PGI1 – Glucose-6-phosphate isomerase 1, chloroplastic, Arabidopsis thaliana [Q8H103]

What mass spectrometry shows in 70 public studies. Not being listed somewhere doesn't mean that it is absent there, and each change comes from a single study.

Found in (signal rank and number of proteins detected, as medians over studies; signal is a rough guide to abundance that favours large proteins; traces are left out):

* leaf epidermis (Arabidopsis thaliana with Fusarium graminearum): no. 110 of 3600 (1 study)
* leaf epidermis: no. 140 of 3700 (1 study)
* root: no. 310 of 4800 (7 studies, 220 to 850)
* whole plant: no. 600 of 4600 (5 studies, 370 to 960)
* shoot: no. 560 of 4100 (6 studies, 280 to 1300)
* cultured cells: no. 590 of 3500 (3 studies, 460 to 1100)
* seedling (Arabidopsis thaliana with Actinacidiphila cocklensis): no. 500 of 2400 (1 study)
* seedling (Arabidopsis thaliana with Actinacidiphila bryophytorum): no. 510 of 2400 (1 study)
* seedling: no. 670 of 3900 (20 studies, middle half 470 to 920)
* cell suspension culture: no. 790 of 4800 (1 study)
* rosette: no. 670 of 2500 (5 studies, 390 to 820)
* dry seed: no. 770 of 2800 (1 study)
* leaf: no. 680 of 2100 (17 studies, middle half 440 to 830)
* seed: no. 720 of 1400 (3 studies, 550 to 730)
* mature pollen: no. 1400 of 3700 (1 study)

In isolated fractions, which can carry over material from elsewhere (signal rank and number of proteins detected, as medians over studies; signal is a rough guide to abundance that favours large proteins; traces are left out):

* leaf, ammonium sulfate fraction: no. 52 of 1300 (1 study)
* cotyledon, soluble fraction: no. 94 of 1800 (1 study)
* leaf, chloroplasts: no. 120 of 1400 (1 study)
* hypocotyl, cytosol: no. 250 of 2900 (1 study)
* leaf apoplast, apoplastic fluid: no. 230 of 1800 (1 study)
* leaf apoplast, apoplastic fluid (Arabidopsis thaliana with Albugo laibachii): no. 260 of 2000 (1 study)
* leaf apoplast, apoplastic fluid (Arabidopsis thaliana with Albugo candida): no. 270 of 2000 (1 study)
* leaf, apoplastic fluid: no. 290 of 1300 (1 study)
* cell suspension culture, soluble fraction: no. 980 of 6000 (1 study)
* seed, monosomes: no. 1100 of 6300 (1 study)
* seed, polysomes: no. 1200 of 5300 (1 study)

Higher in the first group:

* seeds of Arabidopsis thaliana accession Cvi-0 vs seeds of Arabidopsis thaliana accession Col-0 | Cvi-0 vs Col-0, imbibed seeds, monosomal fraction | 2.4× (n=3)
* seeds of Arabidopsis thaliana accession Cvi-0 vs seeds of Arabidopsis thaliana accession Col-0 | Cvi-0 vs Col-0, imbibed seeds, polysomal fraction | 1.9× (n=3)
* whole seedlings of Arabidopsis thaliana Col-0 grown 3 days in the dark | 48 h white light vs 0 h (etiolated) | 1.7× (n=3)
* whole seedlings of Arabidopsis thaliana Col-0 grown 3 days in the dark | 72 h white light vs 0 h (etiolated) | 2× (n=3)
* whole seedlings of Arabidopsis thaliana Col-0 grown 3 days in the dark | 96 h white light vs 0 h (etiolated) | 2.2× (n=3)
* Arabidopsis thaliana Col-0 plants | carbon starvation vs control with carbon | 1.6× (n=4)

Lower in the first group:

* seeds of Arabidopsis thaliana Col-0 | 26 h vs 6 h after imbibition | 2.8× (n=3)
* seeds of Arabidopsis thaliana accession Col-0 | imbibed (48 h) vs after-ripened seeds, monosomal fraction | 2.7× (n=3)
* seeds of Arabidopsis thaliana accession Col-0 | imbibed (48 h) vs freshly harvested seeds, polysomal fraction | 3.1× (n=3)

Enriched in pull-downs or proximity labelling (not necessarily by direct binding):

* streptavidin pull-downs of biotinylated proteins from Arabidopsis thaliana seedlings | Turbo-FMT pull-down vs Turbo-YFP pull-down | 6.8× (n=3)